**Bordetella pertussis coaX – Type III pantothenate kinase**

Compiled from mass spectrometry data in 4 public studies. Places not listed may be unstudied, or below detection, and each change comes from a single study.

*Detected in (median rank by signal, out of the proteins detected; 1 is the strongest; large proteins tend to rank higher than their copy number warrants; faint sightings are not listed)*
cultured cells: no. 750 of 1500 (3 studies, 740 to 820)

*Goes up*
Bordetella pertussis Tohama I cultured in Steiner-Scholte medium | hfq deletion vs wild type, both in iron-depleted medium | 1.8× (n=4)
Bordetella pertussis Tohama I cultured in Steiner-Scholte medium | iron-depleted vs iron-replete medium, hfq mutant | quantified only in hfq mutant iron-depleted (n=4)